Eukaryotic translation initiation factor 3 subunit J (HCR1), Saccharomyces cerevisiae

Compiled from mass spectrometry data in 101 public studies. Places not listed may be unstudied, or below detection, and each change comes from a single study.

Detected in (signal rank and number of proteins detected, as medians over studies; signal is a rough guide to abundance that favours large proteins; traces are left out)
• cultured cells: rank 420 of 2800 (93 studies, middle half 320 to 550)
• meiotic cells: rank 500 of 2600 (1 study)
• colonies: rank 500 of 2500 (1 study)

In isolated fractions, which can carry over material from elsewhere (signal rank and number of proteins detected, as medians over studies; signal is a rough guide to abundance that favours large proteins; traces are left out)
• cultured cells, crude membranes: rank 250 of 3500 (1 study)
• cultured cells, 78,000 g pellet: rank 240 of 2800 (1 study)
• cultured cells, soluble fraction: rank 320 of 2700 (2 studies, 300 to 340)
• cultured cells, cytosol: rank 330 of 2600 (1 study)
• cultured cells, 24,000 g pellet: rank 490 of 3400 (1 study)
• cultured cells, insoluble fraction: rank 540 of 3000 (2 studies, 390 to 700)
• cultured cells, 1,000 g pellet: rank 780 of 3900 (1 study)
• cultured cells, 12,000 g pellet: rank 800 of 3600 (1 study)
• cultured cells, nucleus: rank 870 of 3300 (1 study)
• cultured cells, 3,000 g pellet: rank 1100 of 3900 (1 study)
• cultured cells, 6,000 g pellet: rank 1100 of 4000 (1 study)
• cultured cells, mitochondria: rank 1200 of 4100 (1 study)

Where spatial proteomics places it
• cytosol: yeast cells

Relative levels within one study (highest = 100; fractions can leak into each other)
• fractions of cultured cells: whole 100, crude membranes 98, ER membranes, Rtn1 immunoisolation 8, carbonate-washed membranes 6
• fractions of cultured cells: 30 kDa filter retentate 100, 50 kDa filter retentate 41, 100 kDa filter retentate 32
• fractions of cultured cells: 78,000 g pellet 100, cytosol 84, 24,000 g pellet 43, 1,000 g pellet 34, down to 6,000 g pellet 21

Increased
• 46 °C for 30 min vs 25 °C — soluble fraction of Saccharomyces cerevisiae cultures — 1.7x (n=3)
• UPF3 deletion vs wild type — Saccharomyces cerevisiae cells — 1.9x (n=4)
• desiccated and rehydrated soluble fraction vs total lysate — clarified lysate of Saccharomyces cerevisiae BY4742 cells from log-phase culture — 1.5x (n=3)

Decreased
• 42 °C for 60 min vs 25 °C, Hsf1-depleted Msn2/4-deleted cells — Saccharomyces cerevisiae cells — 2.6x (n=3)
• oleate vs glucose as carbon source — whole cells of Saccharomyces cerevisiae strain BY4741 — 1.6x (n=4)

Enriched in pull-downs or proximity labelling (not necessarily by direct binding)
• eGFP-Atg8 pull-down (wild-type Ede1) vs untagged control — anti-GFP pull-downs from rapamycin-treated Saccharomyces cerevisiae cells — 250x (n=4)
• eGFP-Atg8 pull-down (Ede1 AIM mutant) vs untagged control — anti-GFP pull-downs from rapamycin-treated Saccharomyces cerevisiae cells — 340x (n=4)
• eGFP-Atg8 pull-down vs untagged control — anti-GFP pull-downs from rapamycin-treated Saccharomyces cerevisiae cells — 310x (n=4)
• FLAG-tagged Jlp2 pull-down vs HA-tagged Jlp2 control — anti-FLAG pull-downs from Saccharomyces cerevisiae cells — 19x (n=4)

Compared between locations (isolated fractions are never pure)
• Elo3-isolated ER membranes vs whole cell lysate — Saccharomyces cerevisiae cells expressing Elo3 bait grown in SCD complete medium — 6.5x lower (n=3)
• Rtn1-isolated ER membranes vs whole cell lysate — Saccharomyces cerevisiae cells expressing Rtn1 bait grown in SCD complete medium — 6.8x lower (n=3)

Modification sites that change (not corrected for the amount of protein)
• T223 phosphorylation (Q05775): rapamycin for 1 h vs untreated, in npr1 deletion cells — Saccharomyces cerevisiae cells grown in synthetic dextrose complete medium — 1.8x lower (n=3)
• T223 phosphorylation (Q05775): nitrogen starvation vs exponential growth, wild type — Saccharomyces cerevisiae wild-type cells grown in synthetic dextrose complete medium — 6.4x lower (n=6)
• T75 phosphorylation (Q05775): rapamycin for 1 h vs untreated, in npr1 deletion cells — Saccharomyces cerevisiae cells grown in synthetic dextrose complete medium — 1.6x higher (n=3)